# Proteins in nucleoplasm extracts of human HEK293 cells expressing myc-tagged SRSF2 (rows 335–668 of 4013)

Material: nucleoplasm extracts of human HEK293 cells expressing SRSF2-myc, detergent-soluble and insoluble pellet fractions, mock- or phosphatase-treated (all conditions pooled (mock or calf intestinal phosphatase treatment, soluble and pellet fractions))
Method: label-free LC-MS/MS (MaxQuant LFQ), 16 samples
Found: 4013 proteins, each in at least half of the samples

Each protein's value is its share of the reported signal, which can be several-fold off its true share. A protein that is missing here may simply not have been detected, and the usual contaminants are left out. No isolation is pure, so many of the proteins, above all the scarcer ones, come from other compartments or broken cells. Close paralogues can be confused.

| gene | name | share (%) | found in |
| --- | --- | --- | --- |
| CSTF2 | Cleavage stimulation factor subunit 2 | 0.061 | 16/16 |
| BRD4 | Bromodomain-containing protein 4 | 0.061 | 16/16 |
| RPL21 | Large ribosomal subunit protein eL21 | 0.061 | 16/16 |
| SEPTIN2 | Septin-2 | 0.061 | 16/16 |
| ACTL6A | Actin-like protein 6A | 0.061 | 16/16 |
| ELAVL1 | ELAV-like protein 1 | 0.061 | 16/16 |
| MCM5 | DNA replication licensing factor MCM5 | 0.061 | 16/16 |
| IDH3A | Isocitrate dehydrogenase [NAD] subunit alpha, mitochondrial | 0.061 | 16/16 |
| CCT5 | T-complex protein 1 subunit epsilon | 0.06 | 16/16 |
| TIMM8B | Mitochondrial import inner membrane translocase subunit Tim8 B | 0.06 | 16/16 |
| TARDBP | TAR DNA-binding protein 43 | 0.06 | 16/16 |
| TCP1 | T-complex protein 1 subunit alpha | 0.06 | 16/16 |
| TUBB4B | Tubulin beta-4B chain | 0.059 | 16/16 |
| EIF1 | Eukaryotic translation initiation factor 1 | 0.059 | 16/16 |
| VAMP3 | Vesicle-associated membrane protein 3 | 0.059 | 16/16 |
| EIF3I | Eukaryotic translation initiation factor 3 subunit I | 0.059 | 16/16 |
| YWHAG | 14-3-3 protein gamma | 0.059 | 16/16 |
| MCM7 | DNA replication licensing factor MCM7 | 0.059 | 16/16 |
| RTCB | RNA-splicing ligase RtcB homolog | 0.059 | 16/16 |
| PYCR2 | Pyrroline-5-carboxylate reductase 2 | 0.058 | 16/16 |
| SCFD1 | Sec1 family domain-containing protein 1 | 0.058 | 16/16 |
| RPS4X | Small ribosomal subunit protein eS4, X isoform | 0.058 | 16/16 |
| RBMX/RBMXL1 | RNA-binding motif protein, X chromosome | 0.058 | 16/16 |
| DCTN1 | Dynactin subunit 1 | 0.058 | 16/16 |
| SRP72 | Signal recognition particle subunit SRP72 | 0.058 | 16/16 |
| RPL30 | Large ribosomal subunit protein eL30 | 0.057 | 16/16 |
| EIF2S2 | Eukaryotic translation initiation factor 2 subunit 2 | 0.057 | 16/16 |
| RPL6 | Large ribosomal subunit protein eL6 | 0.057 | 16/16 |
| HCFC1 | Host cell factor 1 | 0.057 | 16/16 |
| PPIF | Peptidyl-prolyl cis-trans isomerase F, mitochondrial | 0.057 | 16/16 |
| RPL34 | Large ribosomal subunit protein eL34 | 0.056 | 16/16 |
| RTRAF | RNA transcription, translation and transport factor protein | 0.056 | 16/16 |
| NEB | Nebulin | 0.056 | 16/16 |
| BCLAF1 | Bcl-2-associated transcription factor 1 | 0.056 | 16/16 |
| LMNA | Prelamin-A/C | 0.056 | 16/16 |
| TFAM | Transcription factor A, mitochondrial | 0.055 | 16/16 |
| ECHS1 | Enoyl-CoA hydratase, mitochondrial | 0.055 | 16/16 |
| SNRPB/SNRPN | Small nuclear ribonucleoprotein-associated proteins B and B' | 0.054 | 16/16 |
| TSFM | Elongation factor Ts, mitochondrial | 0.054 | 16/16 |
| PRDX6 | Peroxiredoxin-6 | 0.054 | 16/16 |
| CSTF1 | Cleavage stimulation factor subunit 1 | 0.054 | 16/16 |
| CHCHD2/CHCHD2P9 | Coiled-coil-helix-coiled-coil-helix domain-containing protein 2 | 0.054 | 16/16 |
| DDX1 | ATP-dependent RNA helicase DDX1 | 0.054 | 16/16 |
| FKBP3 | Peptidyl-prolyl cis-trans isomerase FKBP3 | 0.054 | 16/16 |
| HINT2 | Adenosine 5'-monophosphoramidase HINT2 | 0.053 | 16/16 |
| THOC2 | THO complex subunit 2 | 0.053 | 16/16 |
| EIF3A | Eukaryotic translation initiation factor 3 subunit A | 0.053 | 16/16 |
| TAGLN2 | Transgelin-2 | 0.053 | 16/16 |
| SF3B4 | Splicing factor 3B subunit 4 | 0.053 | 16/16 |
| CCT7 | T-complex protein 1 subunit eta | 0.053 | 16/16 |
| CCT6A | T-complex protein 1 subunit zeta | 0.053 | 16/16 |
| ABCF1 | ATP-binding cassette sub-family F member 1 | 0.053 | 16/16 |
| FEN1 | Flap endonuclease 1 | 0.053 | 16/16 |
| SNRPB2 | U2 small nuclear ribonucleoprotein B'' | 0.052 | 16/16 |
| SRSF11 | Serine/arginine-rich splicing factor 11 | 0.052 | 16/16 |
| CDC5L | Cell division cycle 5-like protein | 0.052 | 16/16 |
| VIM | Vimentin | 0.052 | 16/16 |
| RPL17 | Large ribosomal subunit protein uL22 | 0.052 | 16/16 |
| ALDH2 | Aldehyde dehydrogenase, mitochondrial | 0.052 | 16/16 |
| PRDX5 | Peroxiredoxin-5, mitochondrial | 0.052 | 16/16 |
| MDC1 | Mediator of DNA damage checkpoint protein 1 | 0.052 | 16/16 |
| ACIN1 | Apoptotic chromatin condensation inducer in the nucleus | 0.052 | 16/16 |
| UBE2L3 | Ubiquitin-conjugating enzyme E2 L3 | 0.052 | 16/16 |
| VRK1 | Serine/threonine-protein kinase VRK1 | 0.052 | 16/16 |
| PNPT1 | Polyribonucleotide nucleotidyltransferase 1, mitochondrial | 0.051 | 16/16 |
| YWHAH | 14-3-3 protein eta | 0.051 | 16/16 |
| CCAR1 | Cell division cycle and apoptosis regulator protein 1 | 0.051 | 16/16 |
| HNRNPF | Heterogeneous nuclear ribonucleoprotein F | 0.051 | 16/16 |
| STIP1 | Stress-induced-phosphoprotein 1 | 0.051 | 16/16 |
| RPL9 | Large ribosomal subunit protein uL6 | 0.051 | 15/16 |
| SEPTIN7 | Septin-7 | 0.051 | 16/16 |
| UBE2D2/UBE2D3 | Ubiquitin-conjugating enzyme E2 D2 | 0.05 | 16/16 |
| RCN2 | Reticulocalbin-2 | 0.05 | 16/16 |
| STMN1 | Stathmin | 0.05 | 16/16 |
| NDUFAB1 | Acyl carrier protein, mitochondrial | 0.05 | 16/16 |
| CHD4 | Chromodomain-helicase-DNA-binding protein 4 | 0.05 | 16/16 |
| GNB2 | Guanine nucleotide-binding protein G(I)/G(S)/G(T) subunit beta-2 | 0.05 | 16/16 |
| EXOSC6 | Exosome complex component MTR3 | 0.05 | 16/16 |
| AFDN | Afadin | 0.05 | 16/16 |
| TRMT10C | tRNA methyltransferase 10 homolog C | 0.05 | 16/16 |
| AMOT | Angiomotin | 0.05 | 16/16 |
| PLCB1 | 1-phosphatidylinositol 4,5-bisphosphate phosphodiesterase beta-1 | 0.049 | 16/16 |
| SRRM1 | Serine/arginine repetitive matrix protein 1 | 0.049 | 16/16 |
| CPSF6 | Cleavage and polyadenylation specificity factor subunit 6 | 0.049 | 16/16 |
| FLNA | Filamin-A | 0.049 | 16/16 |
| MTA2 | Metastasis-associated protein MTA2 | 0.049 | 16/16 |
| MIF | Macrophage migration inhibitory factor | 0.048 | 16/16 |
| CWC15 | Spliceosome-associated protein CWC15 homolog | 0.048 | 16/16 |
| WBP11 | WW domain-binding protein 11 | 0.048 | 16/16 |
| EIF3H | Eukaryotic translation initiation factor 3 subunit H | 0.048 | 16/16 |
| LONP1 | Lon protease homolog, mitochondrial | 0.048 | 16/16 |
| DLD | Dihydrolipoyl dehydrogenase, mitochondrial | 0.048 | 16/16 |
| NME1 | Nucleoside diphosphate kinase A | 0.048 | 16/16 |
| RNPS1 | RNA-binding protein with serine-rich domain 1 | 0.047 | 16/16 |
| USP7 | Ubiquitin carboxyl-terminal hydrolase 7 | 0.047 | 16/16 |
| PPP1CC | Serine/threonine-protein phosphatase PP1-gamma catalytic subunit | 0.047 | 16/16 |
| ACADM | Medium-chain specific acyl-CoA dehydrogenase, mitochondrial | 0.046 | 16/16 |
| ANP32A | Acidic leucine-rich nuclear phosphoprotein 32 family member A | 0.046 | 16/16 |
| CCT3 | T-complex protein 1 subunit gamma | 0.046 | 16/16 |
| HDGF | Hepatoma-derived growth factor | 0.046 | 16/16 |
| EIF3D | Eukaryotic translation initiation factor 3 subunit D | 0.046 | 16/16 |
| EIF3E | Eukaryotic translation initiation factor 3 subunit E | 0.046 | 16/16 |
| LMAN2 | Vesicular integral-membrane protein VIP36 | 0.046 | 16/16 |
| EIF3G | Eukaryotic translation initiation factor 3 subunit G | 0.045 | 16/16 |
| RPL10A | Large ribosomal subunit protein uL1 | 0.045 | 16/16 |
| STXBP4 | Syntaxin-binding protein 4 | 0.045 | 13/16 |
| RNF170 | E3 ubiquitin-protein ligase RNF170 | 0.045 | 15/16 |
| TPX2 | Targeting protein for Xklp2 | 0.045 | 16/16 |
| DLST | Dihydrolipoyllysine-residue succinyltransferase component of 2-oxoglutarate dehydrogenase complex, mitochondrial | 0.045 | 16/16 |
| KTN1 | Kinectin | 0.045 | 16/16 |
| FKBP4 | Peptidyl-prolyl cis-trans isomerase FKBP4 | 0.045 | 16/16 |
| LMAN1 | Protein ERGIC-53 | 0.045 | 11/16 |
| COX5B | Cytochrome c oxidase subunit 5B, mitochondrial | 0.045 | 14/16 |
| SRSF5 | Serine/arginine-rich splicing factor 5 | 0.044 | 16/16 |
| RAD50 | DNA repair protein RAD50 | 0.044 | 16/16 |
| SSR4 | Translocon-associated protein subunit delta | 0.044 | 16/16 |
| DDX23 | Probable ATP-dependent RNA helicase DDX23 | 0.043 | 16/16 |
| SRP68 | Signal recognition particle subunit SRP68 | 0.043 | 16/16 |
| FIP1L1 | Pre-mRNA 3'-end-processing factor FIP1 | 0.043 | 16/16 |
| TMX1 | Thioredoxin-related transmembrane protein 1 | 0.043 | 16/16 |
| PRRC2C | Protein PRRC2C | 0.043 | 16/16 |
| SNRPA | U1 small nuclear ribonucleoprotein A | 0.043 | 16/16 |
| DLAT | Dihydrolipoyllysine-residue acetyltransferase component of pyruvate dehydrogenase complex, mitochondrial | 0.043 | 16/16 |
| ANP32B | Acidic leucine-rich nuclear phosphoprotein 32 family member B | 0.043 | 16/16 |
| TASOR | Protein TASOR | 0.043 | 13/16 |
| MTHFS | 5-formyltetrahydrofolate cyclo-ligase | 0.042 | 14/16 |
| PPA2 | Inorganic pyrophosphatase 2, mitochondrial | 0.042 | 16/16 |
| DNMT1 | DNA (cytosine-5)-methyltransferase 1 | 0.042 | 16/16 |
| FXR2 | RNA-binding protein FXR2 | 0.042 | 16/16 |
| KPNA2 | Importin subunit alpha-1 | 0.042 | 16/16 |
| DDX42 | ATP-dependent RNA helicase DDX42 | 0.042 | 16/16 |
| PAICS | Bifunctional phosphoribosylaminoimidazole carboxylase/phosphoribosylaminoimidazole succinocarboxamide synthetase | 0.042 | 16/16 |
| RPA2 | Replication protein A 32 kDa subunit | 0.042 | 16/16 |
| IGF2BP1 | Insulin-like growth factor 2 mRNA-binding protein 1 | 0.042 | 16/16 |
| G3BP2 | Ras GTPase-activating protein-binding protein 2 | 0.042 | 16/16 |
| TBCA | Tubulin-specific chaperone A | 0.041 | 16/16 |
| RAB5C | Ras-related protein Rab-5C | 0.041 | 16/16 |
| CIRBP | Cold-inducible RNA-binding protein | 0.041 | 16/16 |
| SF3A1 | Splicing factor 3A subunit 1 | 0.041 | 16/16 |
| MAPRE1 | Microtubule-associated protein RP/EB family member 1 | 0.041 | 16/16 |
| UBTF | Nucleolar transcription factor 1 | 0.041 | 16/16 |
| RBM3 | RNA-binding protein 3 | 0.041 | 16/16 |
| SMU1 | WD40 repeat-containing protein SMU1 | 0.041 | 16/16 |
| IPO5 | Importin-5 | 0.04 | 16/16 |
| CCAR2 | Cell cycle and apoptosis regulator protein 2 | 0.04 | 16/16 |
| GLO1 | Lactoylglutathione lyase | 0.04 | 16/16 |
| SRRM2 | Serine/arginine repetitive matrix protein 2 | 0.04 | 16/16 |
| UBA1 | Ubiquitin-like modifier-activating enzyme 1 | 0.04 | 16/16 |
| TM9SF4 | Transmembrane 9 superfamily member 4 | 0.04 | 13/16 |
| HNRNPH3 | Heterogeneous nuclear ribonucleoprotein H3 | 0.04 | 16/16 |
| ABHD10 | Palmitoyl-protein thioesterase ABHD10, mitochondrial | 0.04 | 16/16 |
| SMARCD1 | SWI/SNF-related matrix-associated actin-dependent regulator of chromatin subfamily D member 1 | 0.04 | 16/16 |
| SMARCE1 | SWI/SNF-related matrix-associated actin-dependent regulator of chromatin subfamily E member 1 | 0.04 | 16/16 |
| PDLIM1 | PDZ and LIM domain protein 1 | 0.04 | 16/16 |
| CNBP | CCHC-type zinc finger nucleic acid binding protein | 0.04 | 16/16 |
| EPB41L2 | Band 4.1-like protein 2 | 0.04 | 16/16 |
| HK1 | Hexokinase-1 | 0.04 | 16/16 |
| MYL6 | Myosin light polypeptide 6 | 0.039 | 16/16 |
| EIF4G1 | Eukaryotic translation initiation factor 4 gamma 1 | 0.039 | 16/16 |
| DDX6 | Probable ATP-dependent RNA helicase DDX6 | 0.039 | 16/16 |
| SUCLA2 | Succinate--CoA ligase [ADP-forming] subunit beta, mitochondrial | 0.039 | 16/16 |
| BTF3 | Transcription factor BTF3 | 0.039 | 16/16 |
| DIS3 | Exosome complex exonuclease RRP44 | 0.039 | 16/16 |
| GATD3 | Glutamine amidotransferase-like class 1 domain-containing protein 3, mitochondrial | 0.039 | 16/16 |
| LSM5 | U6 snRNA-associated Sm-like protein LSm5 | 0.039 | 16/16 |
| MTHFD1L | Monofunctional C1-tetrahydrofolate synthase, mitochondrial | 0.038 | 16/16 |
| ETFA | Electron transfer flavoprotein subunit alpha, mitochondrial | 0.038 | 16/16 |
| EIF2S3B/EIF2S3 | Eukaryotic translation initiation factor 2 subunit 3B | 0.038 | 16/16 |
| THOC1 | THO complex subunit 1 | 0.038 | 16/16 |
| DARS2 | Aspartate--tRNA ligase, mitochondrial | 0.038 | 16/16 |
| POLE3 | DNA polymerase epsilon subunit 3 | 0.038 | 16/16 |
| ZNF207 | BUB3-interacting and GLEBS motif-containing protein ZNF207 | 0.038 | 16/16 |
| MYBBP1A | Myb-binding protein 1A | 0.038 | 16/16 |
| CYB5R3 | NADH-cytochrome b5 reductase 3 | 0.038 | 16/16 |
| EIF5 | Eukaryotic translation initiation factor 5 | 0.038 | 16/16 |
| SAP18 | Histone deacetylase complex subunit SAP18 | 0.038 | 16/16 |
| COX17 | Cytochrome c oxidase copper chaperone | 0.038 | 11/16 |
| RPL18 | Large ribosomal subunit protein eL18 | 0.038 | 16/16 |
| PEBP1 | Phosphatidylethanolamine-binding protein 1 | 0.038 | 16/16 |
| CTNNBL1 | Beta-catenin-like protein 1 | 0.038 | 16/16 |
| PDAP1 | 28 kDa heat- and acid-stable phosphoprotein | 0.037 | 16/16 |
| THRAP3 | Thyroid hormone receptor-associated protein 3 | 0.037 | 16/16 |
| UTRN | Utrophin | 0.037 | 16/16 |
| CSTF3 | Cleavage stimulation factor subunit 3 | 0.037 | 16/16 |
| CCT4 | T-complex protein 1 subunit delta | 0.037 | 16/16 |
| SCAF4 | SR-related and CTD-associated factor 4 | 0.037 | 16/16 |
| U2SURP | U2 snRNP-associated SURP motif-containing protein | 0.037 | 16/16 |
| AKR1B1 | Aldo-keto reductase family 1 member B1 | 0.037 | 15/16 |
| RPL18A | Large ribosomal subunit protein eL20 | 0.037 | 8/16 |
| ARHGDIA | Rho GDP-dissociation inhibitor 1 | 0.037 | 13/16 |
| TIA1 | Cytotoxic granule associated RNA binding protein TIA1 | 0.037 | 16/16 |
| ERP44 | Endoplasmic reticulum resident protein 44 | 0.037 | 16/16 |
| LUC7L2 | Putative RNA-binding protein Luc7-like 2 | 0.037 | 16/16 |
| H1-10 | Histone H1.10 | 0.037 | 16/16 |
| COX5A | Cytochrome c oxidase subunit 5A, mitochondrial | 0.037 | 16/16 |
| PIN4 | Peptidyl-prolyl cis-trans isomerase NIMA-interacting 4 | 0.037 | 16/16 |
| WDR18 | WD repeat-containing protein 18 | 0.036 | 16/16 |
| HDLBP | Vigilin | 0.036 | 16/16 |
| SPTBN1 | Spectrin beta chain, non-erythrocytic 1 | 0.036 | 16/16 |
| PHF3 | PHD finger protein 3 | 0.036 | 16/16 |
| MCFD2 | Multiple coagulation factor deficiency protein 2 | 0.036 | 15/16 |
| EMD | Emerin | 0.036 | 15/16 |
| GSTP1 | Glutathione S-transferase P | 0.036 | 16/16 |
| ESD | S-formylglutathione hydrolase | 0.036 | 16/16 |
| PYCR1 | Pyrroline-5-carboxylate reductase 1, mitochondrial | 0.036 | 16/16 |
| CALU | Calumenin | 0.036 | 16/16 |
| SCRIB | Protein scribble homolog | 0.036 | 16/16 |
| HPRT1 | Hypoxanthine-guanine phosphoribosyltransferase | 0.036 | 16/16 |
| DDOST | Dolichyl-diphosphooligosaccharide--protein glycosyltransferase 48 kDa subunit | 0.036 | 16/16 |
| CCDC124 | Coiled-coil domain-containing protein 124 | 0.036 | 16/16 |
| CSNK2A1/CSNK2A3 | Casein kinase II subunit alpha | 0.035 | 16/16 |
| FAU | Ubiquitin-like FUBI-ribosomal protein eS30 fusion protein | 0.035 | 14/16 |
| SMARCA4 | SWI/SNF-related matrix-associated actin-dependent regulator of chromatin subfamily A member 4 | 0.035 | 16/16 |
| DNAJA1 | DnaJ homolog subfamily A member 1 | 0.035 | 16/16 |
| FUBP3 | Far upstream element-binding protein 3 | 0.035 | 16/16 |
| TP53BP1 | TP53-binding protein 1 | 0.035 | 16/16 |
| SSR1 | Translocon-associated protein subunit alpha | 0.035 | 16/16 |
| ETFB | Electron transfer flavoprotein subunit beta | 0.035 | 16/16 |
| SSRP1 | FACT complex subunit SSRP1 | 0.035 | 16/16 |
| SNW1 | SNW domain-containing protein 1 | 0.035 | 16/16 |
| MTREX | Exosome RNA helicase MTR4 | 0.035 | 16/16 |
| PHGDH | D-3-phosphoglycerate dehydrogenase | 0.034 | 16/16 |
| EIF3K | Eukaryotic translation initiation factor 3 subunit K | 0.034 | 16/16 |
| EML4 | Echinoderm microtubule-associated protein-like 4 | 0.034 | 16/16 |
| EZR | Ezrin | 0.034 | 16/16 |
| RRBP1 | Ribosome-binding protein 1 | 0.034 | 16/16 |
| TPR | Nucleoprotein TPR | 0.034 | 16/16 |
| TMED9 | Transmembrane emp24 domain-containing protein 9 | 0.034 | 15/16 |
| RPL7 | Large ribosomal subunit protein uL30 | 0.034 | 15/16 |
| TMED10 | Transmembrane emp24 domain-containing protein 10 | 0.034 | 16/16 |
| PLRG1 | Pleiotropic regulator 1 | 0.034 | 16/16 |
| RPS5 | Small ribosomal subunit protein uS7 | 0.034 | 16/16 |
| RPN2 | Dolichyl-diphosphooligosaccharide--protein glycosyltransferase subunit 2 | 0.034 | 15/16 |
| ECH1 | Delta(3,5)-Delta(2,4)-dienoyl-CoA isomerase, mitochondrial | 0.034 | 16/16 |
| AHCY | Adenosylhomocysteinase | 0.034 | 16/16 |
| SMC3 | Structural maintenance of chromosomes protein 3 | 0.034 | 16/16 |
| MCTS1 | Malignant T-cell-amplified sequence 1 | 0.034 | 16/16 |
| LSM7 | U6 snRNA-associated Sm-like protein LSm7 | 0.034 | 16/16 |
| RAD23B | UV excision repair protein RAD23 homolog B | 0.033 | 16/16 |
| NUDC | Nuclear migration protein nudC | 0.033 | 16/16 |
| SRP14 | Signal recognition particle 14 kDa protein | 0.033 | 16/16 |
| POLR1B | DNA-directed RNA polymerase I subunit RPA2 | 0.033 | 16/16 |
| PPP1CB | Serine/threonine-protein phosphatase PP1-beta catalytic subunit | 0.033 | 16/16 |
| EIF4E | Eukaryotic translation initiation factor 4E | 0.033 | 16/16 |
| POLR2E | DNA-directed RNA polymerases I, II, and III subunit RPABC1 | 0.033 | 16/16 |
| RAB14 | Ras-related protein Rab-14 | 0.033 | 16/16 |
| SCAMP3 | Secretory carrier-associated membrane protein 3 | 0.033 | 16/16 |
| ACO2 | Aconitate hydratase, mitochondrial | 0.033 | 16/16 |
| ATP1A1 | Sodium/potassium-transporting ATPase subunit alpha-1 | 0.033 | 16/16 |
| PPP2CA/PPP2CB | Serine/threonine-protein phosphatase 2A catalytic subunit alpha isoform | 0.033 | 16/16 |
| EIF5B | Eukaryotic translation initiation factor 5B | 0.033 | 16/16 |
| CHERP | Calcium homeostasis endoplasmic reticulum protein | 0.033 | 16/16 |
| USP39 | Ubiquitin carboxyl-terminal hydrolase 39 | 0.033 | 16/16 |
| HNRNPUL1 | Heterogeneous nuclear ribonucleoprotein U-like protein 1 | 0.033 | 16/16 |
| DBN1 | Drebrin | 0.033 | 16/16 |
| TOP2B | DNA topoisomerase 2-beta | 0.033 | 16/16 |
| ALDH9A1 | 4-trimethylaminobutyraldehyde dehydrogenase | 0.033 | 16/16 |
| PPA1 | Inorganic pyrophosphatase | 0.033 | 16/16 |
| LSM4 | U6 snRNA-associated Sm-like protein LSm4 | 0.033 | 16/16 |
| RIF1 | Telomere-associated protein RIF1 | 0.032 | 16/16 |
| MSH2 | DNA mismatch repair protein Msh2 | 0.032 | 16/16 |
| PLEC | Plectin | 0.032 | 16/16 |
| ATP2A2 | Sarcoplasmic/endoplasmic reticulum calcium ATPase 2 | 0.032 | 16/16 |
| ACTR1A | Alpha-centractin | 0.032 | 16/16 |
| SF3A2 | Splicing factor 3A subunit 2 | 0.032 | 16/16 |
| PPIE | Peptidyl-prolyl cis-trans isomerase E | 0.032 | 16/16 |
| MCCC2 | Methylcrotonoyl-CoA carboxylase beta chain, mitochondrial | 0.032 | 16/16 |
| CD2BP2 | CD2 antigen cytoplasmic tail-binding protein 2 | 0.032 | 16/16 |
| SARS1 | Serine--tRNA ligase, cytoplasmic | 0.032 | 16/16 |
| YARS1 | Tyrosine--tRNA ligase, cytoplasmic | 0.032 | 16/16 |
| GDI2 | Rab GDP dissociation inhibitor beta | 0.032 | 16/16 |
| EXOSC8 | Exosome complex component RRP43 | 0.032 | 16/16 |
| NCBP1 | Nuclear cap-binding protein subunit 1 | 0.032 | 16/16 |
| GSPT1 | Eukaryotic peptide chain release factor GTP-binding subunit ERF3A | 0.032 | 16/16 |
| TECR | Very-long-chain enoyl-CoA reductase | 0.032 | 11/16 |
| RPS15A | Small ribosomal subunit protein uS8 | 0.032 | 15/16 |
| NUMA1 | Nuclear mitotic apparatus protein 1 | 0.032 | 16/16 |
| ALDH7A1 | Alpha-aminoadipic semialdehyde dehydrogenase | 0.032 | 16/16 |
| FBL | rRNA 2'-O-methyltransferase fibrillarin | 0.032 | 15/16 |
| CALD1 | Caldesmon | 0.031 | 16/16 |
| RDX | Radixin | 0.031 | 16/16 |
| POLR1G | DNA-directed RNA polymerase I subunit RPA34 | 0.031 | 16/16 |
| MARCKS | Myristoylated alanine-rich C-kinase substrate | 0.031 | 16/16 |
| RBM4 | RNA-binding protein 4 | 0.031 | 16/16 |
| TPT1 | Translationally-controlled tumor protein | 0.031 | 16/16 |
| FLNB | Filamin-B | 0.031 | 16/16 |
| SKP1 | S-phase kinase-associated protein 1 | 0.031 | 16/16 |
| LUC7L3 | Luc7-like protein 3 | 0.031 | 16/16 |
| MRE11 | Double-strand break repair protein MRE11 | 0.031 | 16/16 |
| PGD | 6-phosphogluconate dehydrogenase, decarboxylating | 0.031 | 16/16 |
| IARS2 | Isoleucine--tRNA ligase, mitochondrial | 0.031 | 16/16 |
| TALDO1 | Transaldolase | 0.031 | 11/16 |
| HNRNPH2 | Heterogeneous nuclear ribonucleoprotein H2 | 0.031 | 16/16 |
| AP2B1 | AP-2 complex subunit beta | 0.031 | 16/16 |
| DIABLO | Diablo IAP-binding mitochondrial protein | 0.031 | 16/16 |
| MAZ | Myc-associated zinc finger protein | 0.031 | 16/16 |
| POLDIP2 | Polymerase delta-interacting protein 2 | 0.031 | 16/16 |
| GFM1 | Elongation factor G, mitochondrial | 0.031 | 16/16 |
| SERPINH1 | Serpin H1 | 0.03 | 16/16 |
| CMAS | N-acylneuraminate cytidylyltransferase | 0.03 | 16/16 |
| PRPF4 | U4/U6 small nuclear ribonucleoprotein Prp4 | 0.03 | 16/16 |
| VPS29 | Vacuolar protein sorting-associated protein 29 | 0.03 | 16/16 |
| RRP1B | Ribosomal RNA processing protein 1 homolog B | 0.03 | 16/16 |
| SUPV3L1 | ATP-dependent RNA helicase SUPV3L1, mitochondrial | 0.03 | 16/16 |
| NSF | Vesicle-fusing ATPase | 0.03 | 16/16 |
| NUP62 | Nuclear pore glycoprotein p62 | 0.03 | 16/16 |
| VDAC1 | Non-selective voltage-gated ion channel VDAC1 | 0.03 | 15/16 |
| Hypoxia | Hypoxia up-regulated protein 1 | 0.03 | 16/16 |
| EBP | 3-beta-hydroxysteroid-Delta(8),Delta(7)-isomerase | 0.03 | 14/16 |
| SCP2 | Sterol carrier protein 2 | 0.03 | 15/16 |
| HDAC2 | Histone deacetylase 2 | 0.03 | 16/16 |
| SMARCA5 | SWI/SNF-related matrix-associated actin-dependent regulator of chromatin subfamily A member 5 | 0.03 | 16/16 |
| SUPT16H | FACT complex subunit SPT16 | 0.03 | 16/16 |
| PHF5A | PHD finger-like domain-containing protein 5A | 0.03 | 16/16 |
| TACO1 | Translational activator of cytochrome c oxidase 1 | 0.029 | 13/16 |
| CAPZA1 | F-actin-capping protein subunit alpha-1 | 0.029 | 16/16 |
| H2BC14/H2BC13/H2BC15/… | Histone H2B type 1-M | 0.029 | 12/16 |
| PITRM1 | Presequence protease, mitochondrial | 0.029 | 16/16 |
| NDUFA5 | NADH dehydrogenase [ubiquinone] 1 alpha subcomplex subunit 5 | 0.029 | 16/16 |
| CLTA | Clathrin light chain A | 0.029 | 16/16 |
| LSM6 | U6 snRNA-associated Sm-like protein LSm6 | 0.029 | 16/16 |
| ADD1 | Alpha-adducin | 0.029 | 16/16 |
| VDAC2 | Non-selective voltage-gated ion channel VDAC2 | 0.029 | 15/16 |
| BZW1 | eIF5-mimic protein 2 | 0.029 | 16/16 |
| EIF4B | Eukaryotic translation initiation factor 4B | 0.029 | 16/16 |
| EXOSC9 | Exosome complex component RRP45 | 0.029 | 16/16 |
| BCAS2 | Pre-mRNA-splicing factor SPF27 | 0.029 | 16/16 |
| GAR1 | H/ACA ribonucleoprotein complex subunit 1 | 0.029 | 16/16 |
| RANGAP1 | Ran GTPase-activating protein 1 | 0.029 | 16/16 |
| CTBP2 | C-terminal-binding protein 2 | 0.029 | 16/16 |
| EHMT2 | Histone-lysine N-methyltransferase EHMT2 | 0.029 | 14/16 |
| HSPH1 | Heat shock protein 105 kDa | 0.029 | 16/16 |
| FASN | Fatty acid synthase | 0.029 | 16/16 |
| AKR1A1 | Aldo-keto reductase family 1 member A1 | 0.029 | 14/16 |